# Os12g0152700 (ACT domain-containing protein ACR), Oryza sativa [B9GBX3]

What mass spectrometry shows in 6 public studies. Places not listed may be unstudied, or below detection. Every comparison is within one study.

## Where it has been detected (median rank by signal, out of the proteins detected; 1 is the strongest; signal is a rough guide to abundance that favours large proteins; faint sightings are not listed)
  leaf	rank 1100 of 7700 (4 studies, 620 to 2000)
  seedling	rank 1400 of 4200 (1 study)
  cultured cells	rank 990 of 1900 (1 study)
  seed	rank 2800 of 6000 (1 study)

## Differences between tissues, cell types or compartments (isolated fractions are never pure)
  seed vs leaf — Oryza sativa — 3.3-fold lower (n=3)